Phosphorylation sites in a Synechocystis sp. PCC 6803 spkB mutant versus wild type 3 h after a shift to ambient air

Synechocystis sp. PCC 6803 cells lacking the serine/threonine kinase SpkB (slr1697), and wild-type cells, were first grown at 5% CO2. They were then moved to ambient air (0.04% CO2) for 3 hours. Low inorganic carbon triggers the cyanobacterial carbon-concentrating mechanism, which includes carboxysomes built around the scaffold protein CcmM. Phosphopeptides were enriched from whole-cell digests and compared between strains by dimethyl labelling.

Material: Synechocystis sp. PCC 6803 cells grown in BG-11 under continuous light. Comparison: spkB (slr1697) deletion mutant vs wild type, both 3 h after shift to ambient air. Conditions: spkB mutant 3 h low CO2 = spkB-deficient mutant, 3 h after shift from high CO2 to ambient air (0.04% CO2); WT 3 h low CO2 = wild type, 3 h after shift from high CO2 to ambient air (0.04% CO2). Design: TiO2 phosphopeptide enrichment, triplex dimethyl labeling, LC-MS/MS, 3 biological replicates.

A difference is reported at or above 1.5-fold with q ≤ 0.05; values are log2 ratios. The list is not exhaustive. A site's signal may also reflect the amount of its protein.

Of 97 phosphorylation sites tested, 11 were higher and 14 lower in “spkB mutant 3 h low CO2” than in “WT 3 h low CO2”.

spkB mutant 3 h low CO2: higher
- slr1102 T424 – Slr1102 protein: +2.9, 2/2 agree, q=0.01
- slr1789 Y4 – unknown protein: +2.2, 3/3 agree, q=0.004
- apcA T31 – Allophycocyanin alpha chain [Q01951]: +1.7, 3/3 agree, q=0.001
- apcA S7 – Allophycocyanin alpha chain [Q01951]: +1.6, 3/3 agree, q=0.005
- psaD T2 – Photosystem I reaction center subunit II [P19569]: +1.2, 2/2 agree, q=0.03
- slr0476 T2 – unknown protein: +1.1, 2/2 agree, q=0.04
- rpsE S85 – Small ribosomal subunit protein uS5 [P73304]: +1.0, 2/2 agree, q=0.04
- rplI T12 – Large ribosomal subunit protein bL9 [P42352]: +1.0, 2/2 agree, q=0.04
- cpcB S53 – C-phycocyanin beta subunit [Q54714]: +0.8, 3/3 agree, q=0.02
- slr0152 Y188 – serine/threonine protein kinase: +0.8, 3/3 agree, q=0.04
- apcA S118 – Allophycocyanin alpha chain [Q01951]: +0.6, 3/3 agree, q=0.05

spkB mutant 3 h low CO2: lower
- glnB S49 – Nitrogen regulatory protein P-II [Q55247]: -5.1, 3/3 agree, q=5e-06
- ccmM T358 – Carboxysome assembly protein CcmM [P72758]: -2.5, 3/3 agree, q=0.0005
- sll0103 T344 – Uncharacterized protein sll0103 [Q55874]: -1.9, 3/3 agree, q=0.004
- sll0103 T384 – Uncharacterized protein sll0103 [Q55874]: -1.5, 2/2 agree, q=0.01
- sll0103 T380 – Uncharacterized protein sll0103 [Q55874]: -1.3, 3/3 agree, q=0.004
- sll0103 T349 – Uncharacterized protein sll0103 [Q55874]: -1.2, 3/3 agree, q=0.006
- psaE S31 – Photosystem I reaction center subunit IV [P12975]: -1.2, 3/3 agree, q=0.006
- sll0103 T361 – Uncharacterized protein sll0103 [Q55874]: -1.2, 3/3 agree, q=0.005
- sll0103 T403 – Uncharacterized protein sll0103 [Q55874]: -1.1, 3/3 agree, q=0.007
- clpR T156 – Putative ATP-dependent Clp protease proteolytic subunit-like [P74466]: -1.0, 2/2 agree, q=0.04
- sll0103 T369 – Uncharacterized protein sll0103 [Q55874]: -0.8, 3/3 agree, q=0.04
- slr1686 S135 – Slr1686 protein: -0.7, 3/3 agree, q=0.04
- slr0552 T241 – Slr0552 protein: -0.7, 3/3 agree, q=0.04
- slr1859 S57 – anti-sigma f factor antagonist: -0.6, 3/3 agree, q=0.04

Serine 49 of PII (GlnB), a signalling protein that links carbon and nitrogen status, shows the largest drop in the mutant. CcmM T358 and several Sll0103 threonines are also lower. Several allophycocyanin alpha sites (S7, T31, S118) are higher, as is C-phycocyanin beta S53.